## mrp13 (Small ribosomal subunit protein mS27), Neurospora crassa

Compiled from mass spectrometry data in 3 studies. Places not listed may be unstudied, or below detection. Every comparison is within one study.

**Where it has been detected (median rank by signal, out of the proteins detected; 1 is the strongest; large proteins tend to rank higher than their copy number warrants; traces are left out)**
* mycelium — no. 690 of 3600 (1 study)
* cultured cells — no. 720 of 3200 (2 studies, 470 to 980)
* conidia — no. 980 of 3600 (1 study)